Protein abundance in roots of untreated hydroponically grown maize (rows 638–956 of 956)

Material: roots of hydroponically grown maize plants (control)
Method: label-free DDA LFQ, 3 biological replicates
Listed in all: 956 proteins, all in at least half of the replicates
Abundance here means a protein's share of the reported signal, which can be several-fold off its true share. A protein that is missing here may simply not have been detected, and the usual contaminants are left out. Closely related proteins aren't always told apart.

LOC100282282 (Ran-binding protein 1) [B6T5R1] | 200 ppm
B4FBF6 (Mitochondrial dicarboxylate/tricarboxylate transporter DTC) | 200 ppm
LOC100284797 (Pectin lyase-like superfamily protein) [B4G0U5] | 200 ppm
ZEAMMB73_Zm00001d013737 (Serpin-Z1) [A0A1D6GLS4] | 200 ppm
ZEAMMB73_Zm00001d049230 (SKP1-like protein 1A) [B4FST4] | 200 ppm
ZEAMMB73_Zm00001d040297 (Rapid alkalinization factor 1) [B6U664] | 200 ppm
ZEAMMB73_Zm00001d038741 (Pistil-specific extensin-like protein) [A0A1D6MA73] | 200 ppm
B8A2B0 (Aspartic proteinase A1) | 200 ppm
A0A1D6FZ20 (UBP1-associated protein 2C) | 200 ppm
A0A1D6GQ42 (Cell division cycle protein 48) | 190 ppm
ZEAMMB73_Zm00001d042282 (Aldolase-type TIM barrel family protein) [C0PC61] | 190 ppm
ZEAMMB73_Zm00001d049351 (Thioesterase superfamily protein) [C0HJ53] | 190 ppm
IN2-2 (IN2-2 protein) [P49249] | 190 ppm
ZEAMMB73_Zm00001d034338 (Deoxyribodipyrimidine photolyase) [A0A1D6L6Q7] | 190 ppm
PIP1-2/PIP1-3 (Aquaporin PIP1-2) [Q9XF59] | 190 ppm
B4FR31 (Leucine-rich repeat extensin-like protein 6) | 190 ppm
B4FGL9 (60S ribosomal protein L11-1) | 190 ppm
ZEAMMB73_Zm00001d030934 (cAMP-regulated phosphoprotein 19-related protein) [A0A1D6KF14] | 190 ppm
LOC100284285 (Pirin-like protein 2) [C0P2Q1] | 190 ppm
B6TI18 (Eukaryotic translation initiation factor 2 beta subunit) | 190 ppm
A0A1D6GPY3 (Ubiquitin-conjugating enzyme E2 4) | 190 ppm
ZEAMMB73_Zm00001d013428 (Phosphoglucomutase, cytoplasmic 1) [P93804] | 190 ppm
ZEAMMB73_Zm00001d020201 (60S ribosomal protein L35a-2) [A0A096SXU4] | 190 ppm
B4FAK8 (Calnexin homolog2) | 190 ppm
C0P6C5 (Threonine synthase 1 chloroplastic) | 180 ppm
LOC100282318 (NADPH:quinone oxidoreductase) [A0A1D6N0U0] | 180 ppm
LOC103633263 (O-Glycosyl hydrolase family 17 protein) [A0A1D6IE38] | 180 ppm
A0A1D6HCT6 (La protein 1) | 180 ppm
LOC100285826 (Protein YLS3) [C0PN00] | 180 ppm
C0PGM6 (26S protease regulatory subunit S10B homolog B) | 180 ppm
LOC100282964 (Carboxypeptidase) [C0P8L3] | 180 ppm
LOC100193491 (Malate dehydrogenase) [B4FZW5] | 180 ppm
ZEAMMB73_Zm00001d022218 (40S ribosomal protein S9-2) [A0A1D6IKG2] | 180 ppm
ZEAMMB73_Zm00001d033746 (Phosphoglucomutase, cytoplasmic 2) [P93805] | 180 ppm
LOC103627151 (Inositol-tetrakisphosphate 1-kinase) [A0A1D6H802] | 180 ppm
B6U284 (14-3-3-like protein) | 180 ppm
ZEAMMB73_Zm00001d045893 (Retrovirus-related Pol polyprotein LINE-1) [A0A1D6NZQ3] | 180 ppm
B7ZY51 (Octicosapeptide/Phox/Bem1p family protein) | 180 ppm
A0A1D6FGX8 (Aspartate--tRNA ligase 2 cytoplasmic) | 180 ppm
ZEAMMB73_Zm00001d025801 (Polyadenylate-binding protein) [A0A1D6J9Q7] | 180 ppm
LOC100382091 (Polyadenylate-binding protein RBP45C) [C0P488] | 180 ppm
B4FTA4 (Uricase) | 170 ppm
PER66 (Peroxidase 66) [A5H454] | 170 ppm
PDIL2-2 (Protein disulfide isomerase) [Q5EUD6] | 170 ppm
ZEAMMB73_Zm00001d008736 (Monothiol glutaredoxin-S15 mitochondrial) [K7UQQ8] | 170 ppm
ZEAMMB73_Zm00001d029387 (LOL3) [A0A1D6K4U0] | 170 ppm
B4FBN4 (Beta expansin2) | 170 ppm
ZEAMMB73_Zm00001d004473 (Pyruvate dehydrogenase E1 component subunit alpha) [A0A1D6EFN9] | 170 ppm
A4KA61 (Profilin-12) | 170 ppm
ZEAMMB73_Zm00001d005159 (Spermidine synthase 2) [A0A1D6EKS5] | 170 ppm
ZEAMMB73_Zm00001d031657 (Purple acid phosphatase) [A0A1D6KKC7] | 170 ppm
B6SKA7 (Elongation factor 1-alpha) | 160 ppm
ZEAMMB73_Zm00001d050666 (2-Cys peroxiredoxin BAS1 chloroplastic) [C4J9M7] | 160 ppm
LOC103631970 (Putative carboxylesterase 15) [A0A1D6HSR3] | 160 ppm
ZEAMMB73_Zm00001d032224 (Dihydrolipoamide acetyltransferase component of pyruvate dehydrogenase complex) [A0A1D6KPB2] | 160 ppm
ZEAMMB73_Zm00001d022616 (Acyl carrier protein) [A0A1D6IPS9] | 160 ppm
LOC103646447 (Subtilisin-like protease SBT1.9) [A0A1D6EAQ6] | 160 ppm
CCOAOMT1 (Caffeoyl-CoA O-methyltransferase 1) [Q9XGD6] | 160 ppm
A0A1D6DVX5 (6,7-dimethyl-8-ribityllumazine synthase) | 160 ppm
ZEAMMB73_Zm00001d010698 (NAD(P)H dehydrogenase (Quinone) FQR1) [A0A1D6FSS5] | 160 ppm
ADF3 (Actin-depolymerizing factor 3) [Q41764] | 150 ppm
ZEAMMB73_Zm00001d010500 (ERBB-3 BINDING PROTEIN 1) [A0A1D6FRI4] | 150 ppm
A0A1D6HFD1 (Tripeptidyl-peptidase 2) | 150 ppm
ZEAMMB73_Zm00001d042625 (Pectinesterase) [A0A1D6N5J4] | 150 ppm
B4FR03 (Nucleic acid-binding OB-fold-like protein) | 150 ppm
Q94IQ8 (Methyl binding domain106) | 150 ppm
B8A2L1 (Histidinol dehydrogenase, chloroplastic) | 150 ppm
LOC100193663 (Malate dehydrogenase) [B4FFV3] | 150 ppm
A0A1D6HD82 (Grx_C2.1-glutaredoxin subgroup I) | 150 ppm
B4FN21 (Proteasome subunit beta) | 150 ppm
LOC100502334 (Cyclase family protein) [C4JAI3] | 150 ppm
LOC100285704 (Bundle sheath strands specific1) [K7V5D2] | 150 ppm
ZEAMMB73_Zm00001d023379 (Pyruvate kinase) [K7TM64] | 150 ppm
B4FKI3 (60S ribosomal protein L23a) | 150 ppm
ZEAMMB73_Zm00001d011487 (Isocitrate dehydrogenase) [K7V067] | 140 ppm
TUBB6 (Tubulin beta-6 chain) [Q41783] | 140 ppm
A0A1D6EQY8 (Sterile alpha motif (SAM) domain-containing protein) | 140 ppm
B4F871 (Protein DJ-1 homolog D) | 140 ppm
LOC732791 (Pyruvate dehydrogenase E1 component subunit alpha) [B4FGJ4] | 140 ppm
A0A1D6NQX1 (ACT domain-containing protein ACR12) | 140 ppm
ZEAMMB73_Zm00001d009738 (Tubulin gamma-2 chain) [A0A1D6FLE9] | 140 ppm
LOC100286359 (Bifunctional dTDP-4-dehydrorhamnose 35-epimerase/dTDP-4-dehydrorhamnose reductase) [B6UIE1] | 140 ppm
A0A1D6GH60 (Glycosyl hydrolase family protein) | 140 ppm
K7V157 (40S ribosomal protein S24) | 140 ppm
ZEAMMB73_Zm00001d040667 (UDP-glucuronic acid decarboxylase 4) [A0A1D6MS18] | 140 ppm
C4J306 (Inosine-5-monophosphate dehydrogenase) | 140 ppm
B4F9B2 (Acetyl-CoA acetyltransferase, cytosolic 1) | 140 ppm
A0A1D6I6C4 (Peroxidase) | 140 ppm
C0P790 (Eukaryotic translation initiation factor 3 subunit B) | 140 ppm
C0PFX0 (Glucose-6-phosphate 1-dehydrogenase) | 140 ppm
C0PD71 (Ras-related protein RABG3f) | 140 ppm
mdJ1 (Chaperone protein dnaJ 3) [O65160] | 140 ppm
LOC100191408 (Heat shock 70 kDa protein, mitochondrial) [B4F8Q2] | 130 ppm
ZEAMMB73_Zm00001d015213 (Leucine-rich repeat/extensin 2) [A0A1D6H070] | 130 ppm
A0A1D6PWU0 (Succinate dehydrogenase2) | 130 ppm
ZEAMMB73_Zm00001d014093 (3-ketoacyl-CoA thiolase 2 peroxisomal) [A0A1D6GPV4] | 130 ppm
A0A1D6GMN6 (Heat shock 70 kDa protein) | 130 ppm
B4G262 (Carbonic anhydrase) | 130 ppm
B6TEX6 (Cytochrome b-c1 complex subunit 7) | 130 ppm
A0A1D6F6I7 (14-3-3-like protein) | 130 ppm
LOC100283053 (1-aminocyclopropane-1-carboxylate oxidase 1) [C0PEP2] | 130 ppm
ZEAMMB73_Zm00001d050810 (2-hydroxy-3-oxopropionate reductase) [A0A1D6Q3E2] | 130 ppm
ZEAMMB73_Zm00001d039387 (SOUL heme-binding family protein) [A0A096RG04] | 130 ppm
A0A1D6PH52 (ATP synthase subunit gamma) | 130 ppm
C4J9Y2 (Aluminum-induced protein homolog1) | 130 ppm
A0A1D6LR95 (Zinc finger CCCH domain-containing protein 52) | 130 ppm
LOC103647733 (O-Glycosyl hydrolase family 17 protein) [A0A1D6EXK7] | 130 ppm
ZEAMMB73_Zm00001d011526 (Ribokinase) [B6TFE4] | 130 ppm
ZEAMMB73_Zm00001d046600 (Proteasome subunit beta type) [A0A1D6P3Y9] | 130 ppm
ZEAMMB73_Zm00001d022622 (3-dehydroquinate synthase chloroplastic) [A0A1D6IPW9] | 130 ppm
ZEAMMB73_Zm00001d009140 (Peroxidase) [B4FY83] | 130 ppm
ZEAMMB73_Zm00001d018386 (Aspartate aminotransferase chloroplastic) [A0A1D6HNF7] | 120 ppm
ZEAMMB73_Zm00001d050610 (Nuclear transport factor 2 (NTF2) family protein with RNA binding (RRM-RBD-RNP motifs) domain) [A0A1D6Q2M2] | 120 ppm
A0A1D6F6B1 (Aminopeptidase P1) | 120 ppm
A0A1D6NJX0 (Carbamoyl-phosphate synthase large chain chloroplastic) | 120 ppm
LOC100284127 (Peroxisomal multifunctional enzyme type 2) [B6TQ98] | 120 ppm
LOC103651121 (Polyphenol oxidase chloroplastic) [A0A1D6N9K8] | 120 ppm
B4FEE7 (40S ribosomal protein S26) | 120 ppm
A0A1D6J612 (Double Clp-N motif-containing P-loop nucleoside triphosphate hydrolase superfamily protein) | 120 ppm
LOC103645947 (AICARFT/IMPCHase bienzyme family protein) [A0A1D6DZR9] | 120 ppm
ZEAMMB73_Zm00001d035756 (Leucine-rich repeat (LRR) family protein) [A0A1D6LII9] | 120 ppm
ZEAMMB73_Zm00001d047651 (Nicotianamine synthase1) [K7VEJ7] | 120 ppm
ZEAMMB73_Zm00001d028651 (Cysteine-rich repeat secretory protein 55) [B4FUR2] | 120 ppm
ZEAMMB73_Zm00001d019034 (Thioredoxin) [B4FH44] | 120 ppm
B6TLS0 (Ubiquitin carboxyl-terminal hydrolase) | 120 ppm
ZEAMMB73_Zm00001d011363 (Putative oxidoreductase, aldo/keto reductase family protein) [K7UZN5] | 120 ppm
LOC100283976 (Xyloglucan endotransglucosylase/hydrolase protein 5) [B6TNS1] | 120 ppm
C0P3Z8 (Ubiquitin-conjugating enzyme E2 variant 1C) | 120 ppm
GIF2 (GIF2) [A5HEH5] | 120 ppm
LOC103639745 (Putative 2-oxoglutarate-dependent dioxygenase AOP1) [K7VRH8] | 120 ppm
ZEAMMB73_Zm00001d035094 (40S ribosomal protein S13-1) [B4FNG6] | 110 ppm
LOC100283737 (Nucleic acid-binding OB-fold-like protein) [B4FSC5] | 110 ppm
ZEAMMB73_Zm00001d012088 (Uncharacterized protein) [K7VA33] | 110 ppm
LOC100272900 (Malate dehydrogenase) [B4FRJ1] | 110 ppm
A0A1D6MLS6 (Octicosapeptide/Phox/Bem1p family protein) | 110 ppm
ZEAMMB73_Zm00001d039747 (Transcription initiation factor TFIID subunit 15b) [A0A1D6MKY7] | 110 ppm
B6T346 (THO complex subunit 4) | 110 ppm
B6SZ69 (Heat shock cognate 70 kDa protein 2) | 110 ppm
ZEAMMB73_Zm00001d035598 (Beta-hexosaminidase) [A0A1D6LHI9] | 110 ppm
B4FZ86 (Histone H2A) | 110 ppm
A0A1D6QVG9 (FAM10 family protein) | 110 ppm
B4G195 (Glutamate-oxaloacetate transaminase5) | 110 ppm
B6TDW7 (Secretory protein) | 110 ppm
B6T7H0 (Glutathione S-transferase 6) | 110 ppm
A0A1D6DVH7 (Lipoxygenase) | 110 ppm
ZEAMMB73_Zm00001d047373 (Ubiquitin domain-containing protein DSK2b) [A0A1D6P909] | 110 ppm
A0A1D6HKR8 (Putative RNA-binding protein ARP1) | 110 ppm
B6T8Q5 (T-complex protein 1 subunit zeta) | 100 ppm
ZEAMMB73_Zm00001d051112 (RAN GTPase-activating protein 2) [A0A1D6Q540] | 100 ppm
B4FVD5 (V-type proton ATPase subunit E3) | 100 ppm
B4F9M6 (KH domain-containing protein) | 100 ppm
LOC103627361 (60S ribosomal protein L6) [C0PH34] | 100 ppm
ZEAMMB73_Zm00001d053622 (Putative zinc finger protein30) [C0P4Z1] | 100 ppm
ZEAMMB73_Zm00001d045403 (Proteasome subunit beta) [B6TGL3] | 100 ppm
C4J411 (Imidazole glycerol phosphate synthase hisHF) | 100 ppm
LOC100037765 (Glucan endo-13-beta-glucosidase homolog1) [A0A1D6N1P5] | 99 ppm
A0A1D6FHL7 (Pseudouridine synthase and archaeosine transglycosylase (PUA) domain-containing protein) | 99 ppm
ZEAMMB73_Zm00001d004960 (2-isopropylmalate synthase 1 chloroplastic) [A0A1D6EIB9] | 98 ppm
LOC100274227 (40S ribosomal protein S7) [B4FZN6] | 98 ppm
ZEAMMB73_Zm00001d018161 (Ferredoxin--nitrite reductase chloroplastic) [A0A1D6HL76] | 98 ppm
ZEAMMB73_Zm00001d040257 (T-complex protein 1 subunit beta) [A0A1D6MPG6] | 97 ppm
IRL (Isoflavone reductase homolog IRL) [P52580] | 97 ppm
B6SRH1 (NADH-ubiquinone oxidoreductase 18 kDa subunit) | 96 ppm
A0A1D6HBU2 (Glycerophosphodiester phosphodiesterase GDPDL3) | 96 ppm
B6TVP8 (Stromal cell-derived factor 2) | 96 ppm
A0A1D6J5T9 (2-oxoglutarate dehydrogenase E1 component) | 95 ppm
B4FH57 (Elongation factor Tu) | 95 ppm
ZEAMMB73_Zm00001d034427 (Systemin receptor SR160) [A0A1D6L7K2] | 94 ppm
A0A1D6LVF1 (Peptidyl-prolyl cis-trans isomerase) | 94 ppm
B6T2T0 (DNA binding activity2) | 93 ppm
A0A1D6JGD2 (Plasma membrane ATPase) | 92 ppm
A0A1D6GQ77 (Splicing factor CC1-like) | 92 ppm
ZEAMMB73_Zm00001d036366 (Basic endochitinase B) [A0A1D6LMS1] | 92 ppm
ZEAMMB73_Zm00001d008739 (2-hydroxyacyl-CoA lyase) [A0A1D6FF26] | 91 ppm
ZEAMMB73_Zm00001d038605 (Glycosyltransferase) [A0A1D6M7J3] | 89 ppm
cc3 (Cysteine proteinase inhibitor) [Q4FZ53] | 89 ppm
ZEAMMB73_Zm00001d009936 (Basic endochitinase A) [B6TR38] | 87 ppm
LOC100281689 (Putative carboxylesterase 15) [B4FJV4] | 87 ppm
A0A1D6MYX6 (Beta-galactosidase 9) | 87 ppm
B6TQW0 (Carboxypeptidase) | 87 ppm
P30755 (Histone H2B.1) | 87 ppm
LOC100191194 (Acid phosphatase 1) [B4F7Y5] | 87 ppm
P80609 (Unknown protein from spot 146 of 2D-PAGE of etiolated coleoptile) | 86 ppm
LOC100274054 (Fasciclin-like arabinogalactan protein 2) [B6SZA0] | 84 ppm
LOC100272870 (Acidic endochitinase) [B4FR99] | 84 ppm
A0A1D6HJQ8 (Dynamin-2A) | 84 ppm
A0A1D6QTB3 (Bifunctional protein FolD 4 chloroplastic) | 82 ppm
TUBB1 (Tubulin beta-1 chain) [P18025] | 82 ppm
B6UF55 (5-methyltetrahydropteroyltriglutamate--homocysteine methyltransferase) | 81 ppm
ZEAMMB73_Zm00001d032605 (Alpha-galactosidase) [A0A1D6KS87] | 81 ppm
LOC100501351 (Cytochrome c) [B6TGS7] | 81 ppm
ZEAMMB73_Zm00001d048174 (Serine--tRNA ligase cytoplasmic) [B4FRC4] | 81 ppm
ZEAMMB73_Zm00001d016697 (Germin-like protein) [A0A1D6H9X6] | 81 ppm
A0A1D6H7I2 (RNA-binding (RRM/RBD/RNP motifs) family protein) | 81 ppm
LOC542352 (Pathogenesis related protein4) [B4FVP5] | 80 ppm
B4F9X9 (Branched-chain-amino-acid aminotransferase) | 79 ppm
LOC100272867 (Phosphomannomutase) [B4FR89] | 79 ppm
ZEAMMB73_Zm00001d026662 (Harpin inducing protein) [B4FTY8] | 79 ppm
A0A1D6QRX4 (Ubiquitin receptor RAD23b) | 77 ppm
IPP (Soluble inorganic pyrophosphatase) [O48556] | 77 ppm
LOC100382683 (Heterogeneous nuclear ribonucleoprotein 1) [C0P9S2] | 76 ppm
A0A1D6KNU5 (Temperature-induced lipocalin-1) | 75 ppm
ZEAMMB73_Zm00001d018954 (Germin-like protein) [A0A1D6HTL7] | 75 ppm
B7ZWU6 (Pyruvate dehydrogenase E1 component subunit beta) | 75 ppm
K7U267 (Glucose-6-phosphate 1-dehydrogenase) | 74 ppm
B4FFX7 (Proteasome subunit alpha type) | 74 ppm
LOC100193297 (Protein LRP16) [B6SKT6] | 74 ppm
ZEAMMB73_Zm00001d044373 (Leucine-rich repeat extensin-like protein 3) [A0A1D6NL97] | 73 ppm
THI1-2/THI1-1 (Thiamine thiazole synthase 2, chloroplastic) [Q41739] | 73 ppm
ZEAMMB73_Zm00001d018965 (Xylanase inhibitor protein 1) [A0A1D6HTN8] | 73 ppm
ZEAMMB73_Zm00001d014673 (Eucaryotic initiation factor4) [C0PHE3] | 72 ppm
A0A1D6H4C9 (Citrate synthase) | 72 ppm
ZEAMMB73_Zm00001d028450 (Ubiquitin-fold modifier-conjugating enzyme 1) [C0PAV3] | 70 ppm
ZEAMMB73_Zm00001d052721 (Ubiquitin family protein) [A0A1D6QJ59] | 70 ppm
LOC542177 (Pyruvate kinase) [C0PGG5] | 70 ppm
PHB2 (Prohibitin) [Q9M588] | 70 ppm
LOC100274298 (UDP-arabinopyranose mutase 3) [B4G039] | 69 ppm
LOC100272437 (MAP3K-like protein kinase) [B4FNL7] | 69 ppm
A0A1D6PTZ7 (Evolutionarily conserved C-terminal region 10) | 68 ppm
C0PGU8 (Glycerophosphodiester phosphodiesterase GDPDL3) | 68 ppm
A0A1D6J4S1 (Translation elongation factor EF1A/initiation factor IF2gamma family protein) | 68 ppm
glucA (Beta-1,3-glucanase) [E1AFV5] | 67 ppm
A0A1D6JBI6 (Glutamate dehydrogenase) | 66 ppm
C0PG78 (Monocopper oxidase-like protein SKU5) | 66 ppm
ZEAMMB73_Zm00001d015992 (Uncharacterized protein) [A0A1D6H4X9] | 65 ppm
ALS1/ALS2 (Acetolactate synthase 1, chloroplastic) [Q41768] | 65 ppm
LOC103631778 (Alanine--glyoxylate aminotransferase 2 homolog 1 mitochondrial) [A0A1D6JQ63] | 65 ppm
LOC100382179 (Aspartyl protease AED1) [C0P559] | 63 ppm
B4G1C9 (Dihydrolipoamide acetyltransferase component of pyruvate dehydrogenase complex) | 63 ppm
ZEAMMB73_Zm00001d007757 (DEAD-box ATP-dependent RNA helicase 52) [A0A1D6F8K6] | 61 ppm
ZEAMMB73_Zm00001d034514 (Germin-like protein) [A0A1D6L886] | 61 ppm
A0A1D6GPQ4 (Heterogeneous nuclear ribonucleoprotein 1) | 61 ppm
A0A1D6IK09 (Phospho-2-dehydro-3-deoxyheptonate aldolase) | 61 ppm
ZEAMMB73_Zm00001d005998 (Caffeoyl-CoA O-methyltransferase 1) [A0A1D6ES04] | 61 ppm
LOC100280914 (Flavoprotein wrbA) [B6SPB2] | 60 ppm
ZEAMMB73_Zm00001d018966 (Acidic endochitinase) [A0A1D6HTN9] | 59 ppm
LOC100272302 (Soluble inorganic pyrophosphatase 1) [B4FCR7] | 58 ppm
B4FK72 (Peroxidase) | 58 ppm
ZEAMMB73_Zm00001d047793 (ADP-ribosylation factor GTPase-activating protein AGD7) [A0A1D6PDH1] | 58 ppm
B6TJB6 (Proteasome subunit alpha type) | 57 ppm
LOC103639292 (RNA-binding (RRM/RBD/RNP motifs) family protein) [A0A1D6KD20] | 57 ppm
A0A1D6FV30 (Glutamate--cysteine ligase chloroplastic) | 55 ppm
LOC100282830 (Peptidyl-prolyl cis-trans isomerase) [B6TBT3] | 55 ppm
B8A3K1 (Glutathione S-transferase family protein) | 55 ppm
ZEAMMB73_Zm00001d009640 (Malate dehydrogenase) [A0A1D6FKV9] | 54 ppm
A0A1D6KZM3 (Uncharacterized protein) | 53 ppm
DMAS1 (Deoxymugineic acid synthase 1) [B4F9A4] | 53 ppm
B4FTW4 (Polyadenylate-binding protein RBP45C) | 53 ppm
A0A1D6DUM9 (Zinc finger CCCH domain-containing protein 52) | 51 ppm
LOC100192110 (Ribonuclease 1) [B4FBD6] | 50 ppm
A0A1D6ENT5 (Putative leucyl-tRNA synthetase) | 50 ppm
C0PGQ1 (Glycine--tRNA ligase mitochondrial 1) | 49 ppm
B7ZZP2 (GTP-binding protein SAR1A) | 49 ppm
B4FAK2 (Shikimate dehydrogenase1) | 48 ppm
ZEAMMB73_Zm00001d017547 (Dehydrin COR410) [B4G1H1] | 48 ppm
B6TSB3 (Glucose-6-phosphate 1-dehydrogenase) | 47 ppm
A0A1D6EFZ8 (Rhomboid-like protein 19) | 47 ppm
A0A1D6M0R0 (Phosphoribosylaminoimidazole carboxylase family protein / AIR carboxylase family protein) | 46 ppm
ZEAMMB73_Zm00001d025692 (Eukaryotic translation initiation factor 4B) [A0A1D6J8N0] | 46 ppm
A0A1D6KG45 (DEAD-box ATP-dependent RNA helicase 53) | 46 ppm
LOC100282194 (Cysteine desulfurase mitochondrial) [B4FLP7] | 46 ppm
EFTS (Elongation factor Ts, mitochondrial) [B4FHF0] | 45 ppm
Bx8 (DIMBOA UDP-glucosyltransferase BX8) [Q8W2B7] | 44 ppm
LOC100282948 (ATP-citrate synthase) [B6TD54] | 43 ppm
K7UUB3 (Plasma membrane ATPase) | 42 ppm
B6TIQ8 (ATP/GTP binding protein) | 39 ppm
ZEAMMB73_Zm00001d011349 (3-N-debenzoyl-2-deoxytaxol N-benzoyltransferase) [B6TQC0] | 39 ppm
ZEAMMB73_Zm00001d020309 (Enolase 1 chloroplastic) [A0A1D6I3E4] | 38 ppm
LOC100284971 (Esterase) [B6TZ91] | 38 ppm
ZEAMMB73_Zm00001d010451 (GDSL esterase/lipase) [A0A1D6FR26] | 37 ppm
Q9FQC7 (Glutathione S-transferase) | 37 ppm
C4JAE7 (Glutamine synthetase) | 36 ppm
ZEAMMB73_Zm00001d011854 (Villin-2) [A0A1D6G4F8] | 36 ppm
ZEAMMB73_Zm00001d028428 (Calcium-binding EF-hand family protein) [A0A1D6JW43] | 35 ppm
ZEAMMB73_Zm00001d033596 (Proteasome subunit beta) [C0PFF5] | 35 ppm
ZEAMMB73_Zm00001d053684 (Citrate synthase) [A0A1D6QRH7] | 35 ppm
A0A1D6MWN2 (Heparanase-like protein 1) | 33 ppm
ZEAMMB73_Zm00001d022564 (BRCT domain-containing protein) [A0A1D6IP44] | 31 ppm
B4G050 (S-adenosyl-L-methionine-dependent methyltransferase superfamily protein) | 31 ppm
A0A1D6NIA8 (Neutral ceramidase) | 30 ppm
C0P5B0 (Asparaginyl-tRNA synthetase, cytoplasmic 3) | 30 ppm
ZEAMMB73_Zm00001d010039 (Cellulase containing protein) [A0A1D6FNV3] | 29 ppm
A0A1D6L9Q7 (Ras-related protein RABE1c) | 27 ppm
B4FSW8 (Grx_S17-glutaredoxin subgroup II) | 27 ppm
ZEAMMB73_Zm00001d033559 (Costars family protein) [B6T1Q3] | 27 ppm
C0PBS1 (Lipase-like) | 26 ppm
A0A1D6NE88 (WD-repeat protein RBAP2) | 26 ppm
ZEAMMB73_Zm00001d042767 (Glucan endo-13-beta-glucosidase 14) [A0A1D6N6L8] | 26 ppm
LOC542144 (Mitogen-activated protein kinase) [B6T484] | 23 ppm
ZEAMMB73_Zm00001d047639 (Nicotianamine synthase6) [A0A1D6PC27] | 22 ppm
ZEAMMB73_Zm00001d020984 (Putative sarcosine oxidase) [B4F987] | 22 ppm
A0A1D6FNY6 (Aldo-keto reductase family 4 member C9) | 22 ppm
A0A1D6QFN7 (Clathrin heavy chain 2) | 22 ppm
LOC100279567 (Flavoprotein wrbA) [B6T4R2] | 19 ppm
A0A1D6PA28 (Beta-adaptin-like protein) | 18 ppm
C0P8C6 (T-complex protein 1 subunit theta) | 17 ppm
A0A1D6QCG5 (T-complex protein 1 subunit alpha) | 17 ppm
A0A1D6Q895 (Protein CROWDED NUCLEI 1) | 17 ppm
EIF5 (Eukaryotic translation initiation factor 5) [P55876] | 14 ppm
ZEAMMB73_Zm00001d007132 (Pyrophosphate-energized vacuolar membrane proton pump 1) [A0A1D6F445] | 14 ppm
A0A1D6LBR4 (Elongation factor G-1 mitochondrial) | 14 ppm
C0PH85 (Tubulin beta chain) | 14 ppm
LOC100280873 (Protein transport protein Sec61 subunit beta) [B6SNM4] | 14 ppm
ZEAMMB73_Zm00001d034630 (Leukotriene A-4 hydrolase-like protein) [C0P5E7] | 13 ppm
K7TQJ7 (Eukaryotic translation initiation factor isoform 4G-2) | 12 ppm
LOC100192462 (Aspartyl protease AED3) [B4FMW6] | 12 ppm
C4IY64 (CR-type domain-containing protein) | 12 ppm
LOC100283982 (Peptide methionine sulfoxide reductase) [B6TNT5] | 12 ppm
TIF3A1 (Eukaryotic translation initiation factor 3 subunit A) [Q9XHR2] | 11 ppm
ZEAMMB73_Zm00001d022458 (Peroxidase) [A0A1D6IN01] | 10 ppm
B4FQJ2 (Dihydropyrimidinase) | 10 ppm
LOC100273610 (Eukaryotic translation initiation factor 3 subunit D) [B4FWK0] | 9.6 ppm
A0A1D6GD41 (ADP-ribosylation factor GTPase-activating protein AGD10) | 7.8 ppm
ZEAMMB73_Zm00001d002169 (Eukaryotic translation initiation factor 3 subunit C) [A0A1D6DXG3] | 6.9 ppm
B6SJU3 (Histone H2A) | 4.1 ppm
LOC103636448 (Histone H3) [B6SIV8] | 3.7 ppm
A0A1D6JP37 (Evolutionarily conserved C-terminal region 2) | 2.7 ppm
GRF1/GRF2 (14-3-3-like protein GF14-6) [P49106] | 1.9 ppm
ZmNAS3 (Nicotianamine synthase 3) [Q8LT22] | 1.5 ppm